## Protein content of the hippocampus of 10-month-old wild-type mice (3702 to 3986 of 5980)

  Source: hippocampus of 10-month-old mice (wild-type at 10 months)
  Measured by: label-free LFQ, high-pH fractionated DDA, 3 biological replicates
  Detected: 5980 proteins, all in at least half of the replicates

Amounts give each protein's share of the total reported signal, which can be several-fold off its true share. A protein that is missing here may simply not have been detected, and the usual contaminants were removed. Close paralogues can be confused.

| gene name | share (ppm) |
| --- | --- |
| Pygl | 7.6 |
| Jph1 | 7.6 |
| Sf3a2 | 7.6 |
| Mcee | 7.6 |
| Cdk18 | 7.6 |
| Elp4 | 7.6 |
| Nqo2 | 7.6 |
| Kcnip2 | 7.6 |
| Znf207 | 7.6 |
| Dcaf1 | 7.6 |
| Phf5a | 7.6 |
| Npdc1 | 7.6 |
| Ttc1 | 7.6 |
| Gabra4 | 7.6 |
| Cisd2 | 7.6 |
| Spryd4 | 7.6 |
| Pfkfb2 | 7.6 |
| Cnpy3 | 7.6 |
| Smarcc1 | 7.5 |
| Vti1a | 7.5 |
| Pmm2 | 7.5 |
| Nup54 | 7.5 |
| Folr1 | 7.5 |
| Mmaa | 7.5 |
| Lyst | 7.5 |
| Kctd8 | 7.5 |
| Pbk | 7.5 |
| Btf3 | 7.5 |
| Kmt2d | 7.5 |
| Porcn | 7.5 |
| Lancl3 | 7.5 |
| Rwdd1 | 7.5 |
| Atrn | 7.5 |
| Mrpl44 | 7.5 |
| Fbxl15 | 7.5 |
| Zranb2 | 7.4 |
| Cpne3 | 7.4 |
| Abcf3 | 7.4 |
| Hbs1l | 7.4 |
| Emc4 | 7.4 |
| Nup160 | 7.4 |
| Ubr2 | 7.4 |
| Cntn4 | 7.4 |
| Ube3b | 7.4 |
| Hivep2 | 7.4 |
| Nup214 | 7.4 |
| Ndufaf1 | 7.4 |
| Rabgap1l | 7.4 |
| Rpa1 | 7.3 |
| Pld1 | 7.3 |
| Chmp1b1 | 7.3 |
| Eif4e2 | 7.3 |
| Tecpr2 | 7.3 |
| Ppp1r14a | 7.3 |
| Kcnb1 | 7.3 |
| Sars2 | 7.3 |
| Mbnl1 | 7.3 |
| Kif4 | 7.3 |
| C4b | 7.3 |
| Nlgn1 | 7.3 |
| Rps6ka5 | 7.3 |
| Snrk | 7.3 |
| Trappc14 | 7.3 |
| Shoc2 | 7.3 |
| Mob1b | 7.3 |
| Ntng1 | 7.2 |
| As3mt | 7.2 |
| Naga | 7.2 |
| Gramd1b | 7.2 |
| Ppip5k1 | 7.2 |
| Ptpmt1 | 7.2 |
| Ubqln4 | 7.2 |
| Rprd1a | 7.1 |
| Coa7 | 7.1 |
| Gmpr2 | 7.1 |
| Spast | 7.1 |
| Slitrk5 | 7.1 |
| Bckdk | 7.1 |
| Dennd10 | 7.1 |
| Spryd7 | 7.1 |
| Snapin | 7.1 |
| Lman2l | 7.1 |
| Mrps22 | 7.1 |
| Golga7 | 7.1 |
| Yjefn3 | 7.1 |
| Ankle2 | 7.1 |
| Gba1 | 7.1 |
| Slc25a42 | 7.1 |
| Chmp7 | 7 |
| Nhsl1 | 7 |
| Trhde | 7 |
| Tk2 | 7 |
| Serpina1c/Serpina1a | 7 |
| Ephb3 | 7 |
| Lars2 | 7 |
| Palmd | 7 |
| Mgrn1 | 7 |
| P4ha1 | 7 |
| Nudt16 | 7 |
| Rab30 | 7 |
| Dcun1d2 | 7 |
| Bbs1 | 7 |
| Mrps18b | 7 |
| Tnfaip8l3 | 7 |
| Ctnnbl1 | 7 |
| Nat14 | 7 |
| Dtx3 | 7 |
| Desi1 | 7 |
| Gfra1 | 7 |
| Ahi1 | 7 |
| Prp4k | 7 |
| Egfr | 7 |
| Anapc2 | 6.9 |
| Naa35 | 6.9 |
| Smchd1 | 6.9 |
| Erlin1 | 6.9 |
| Rb1cc1 | 6.9 |
| Srsf4 | 6.9 |
| Smad2 | 6.9 |
| Psmf1 | 6.9 |
| Maip1 | 6.9 |
| Rps6ka1 | 6.9 |
| Cd2ap | 6.9 |
| Nup133 | 6.9 |
| Dtd2 | 6.8 |
| Xrn1 | 6.8 |
| Tbcc | 6.8 |
| Trp53i11 | 6.8 |
| Pgm2 | 6.8 |
| Cdc23 | 6.8 |
| Isca1 | 6.8 |
| Mrpl4 | 6.8 |
| Tor1a | 6.8 |
| Washc1 | 6.8 |
| Snx7 | 6.8 |
| Lrfn1 | 6.8 |
| Sco2 | 6.8 |
| Cyth3 | 6.7 |
| Ppp1r12c | 6.7 |
| Lmbrd2 | 6.7 |
| Pelp1 | 6.7 |
| Cyp51a1 | 6.7 |
| Gosr2 | 6.7 |
| Mrpl22 | 6.7 |
| C1qtnf4 | 6.7 |
| Sdc4 | 6.7 |
| Elfn1 | 6.7 |
| Tmeff1 | 6.7 |
| Trip11 | 6.7 |
| Acbd5 | 6.7 |
| Stk3 | 6.6 |
| Opalin | 6.6 |
| Pcid2 | 6.6 |
| Hdgfl2 | 6.6 |
| Smarce1 | 6.6 |
| Trmt112 | 6.6 |
| Mfsd6 | 6.6 |
| Csk | 6.6 |
| Pacsin3 | 6.6 |
| Otud6b | 6.6 |
| Hcn4 | 6.6 |
| Arl2 | 6.6 |
| Prr7 | 6.6 |
| Tgfbrap1 | 6.6 |
| Gatb | 6.6 |
| Scyl1 | 6.6 |
| Rapgef1 | 6.6 |
| Rbp1 | 6.6 |
| Hace1 | 6.6 |
| Fubp3 | 6.6 |
| Dkk3 | 6.6 |
| Vps41 | 6.6 |
| Tmem131 | 6.5 |
| Ciao2b | 6.5 |
| Map9 | 6.5 |
| Arl15 | 6.5 |
| Nlgn4l | 6.5 |
| Nova1 | 6.5 |
| Cherp | 6.5 |
| Ubr3 | 6.5 |
| Osbp2 | 6.5 |
| Sash1 | 6.5 |
| Slc12a9 | 6.5 |
| Snx15 | 6.5 |
| Romo1 | 6.5 |
| Amacr | 6.5 |
| Ano10 | 6.5 |
| Uckl1 | 6.5 |
| Map3k5 | 6.5 |
| Sestd1 | 6.5 |
| Memo1 | 6.5 |
| Kcnc3 | 6.5 |
| Rimoc1 | 6.5 |
| Lrrc8d | 6.5 |
| Ranbp6 | 6.5 |
| Dnajc16 | 6.5 |
| Agpat5 | 6.5 |
| Gdpgp1 | 6.5 |
| Dhx29 | 6.5 |
| Cdc42ep1 | 6.4 |
| Rgs12 | 6.4 |
| Alpl | 6.4 |
| Pikfyve | 6.4 |
| Pisd | 6.4 |
| Rtn4rl2 | 6.4 |
| Adpgk | 6.4 |
| Dnajb2 | 6.4 |
| Acp2 | 6.4 |
| Commd10 | 6.4 |
| Lsm6 | 6.4 |
| Mrpl21 | 6.4 |
| Adcy3 | 6.4 |
| Amdhd2 | 6.4 |
| Tomm6 | 6.4 |
| Borcs5 | 6.4 |
| Tmem132a | 6.4 |
| Lclat1 | 6.4 |
| Thoc2 | 6.4 |
| Mrps5 | 6.4 |
| Mrps21 | 6.4 |
| Angel2 | 6.4 |
| Znrd2 | 6.4 |
| Supt16h | 6.3 |
| Noct | 6.3 |
| Ier3ip1 | 6.3 |
| Srpra | 6.3 |
| Tle5 | 6.3 |
| Uck1 | 6.3 |
| Ergic3 | 6.3 |
| Nop10 | 6.3 |
| Insr | 6.3 |
| Sec16a | 6.3 |
| Ulk2 | 6.3 |
| Kndc1 | 6.3 |
| Cblb | 6.3 |
| Gsdme | 6.3 |
| Aurkaip1 | 6.3 |
| Iscu | 6.3 |
| Sema5a | 6.3 |
| Nt5m | 6.3 |
| Anapc1 | 6.3 |
| Abcb9 | 6.3 |
| Cetn2 | 6.2 |
| Top2a | 6.2 |
| Ndufaf3 | 6.2 |
| Igbp1 | 6.2 |
| Pcdh7 | 6.2 |
| Igdcc4 | 6.2 |
| Timm8b | 6.2 |
| Ppox | 6.2 |
| Hs1bp3 | 6.2 |
| Spock2 | 6.2 |
| Nudcd2 | 6.2 |
| Ferry3 | 6.2 |
| Pex5 | 6.2 |
| Gnal | 6.2 |
| Ttbk1 | 6.1 |
| Slc25a33 | 6.1 |
| Capg | 6.1 |
| Nek7 | 6.1 |
| Astn2 | 6.1 |
| Snap23 | 6.1 |
| Tmcc1 | 6.1 |
| Ubfd1 | 6.1 |
| G6pc3 | 6.1 |
| Ranbp10 | 6.1 |
| Dpp9 | 6.1 |
| Skic8 | 6.1 |
| Larp6 | 6.1 |
| Sphk2 | 6.1 |
| Srpk1 | 6.1 |
| Prrc1 | 6 |
| Mrpl41 | 6 |
| Ythdf2 | 6 |
| Cox15 | 6 |
| Slc12a4 | 6 |
| Tmem109 | 6 |
| Cbarp | 6 |
| Mcam | 6 |
| Mios | 6 |
| Spin1 | 6 |
| Nrip2 | 6 |
| Mrpl23 | 6 |
| Prpf31 | 6 |
| Rmc1 | 6 |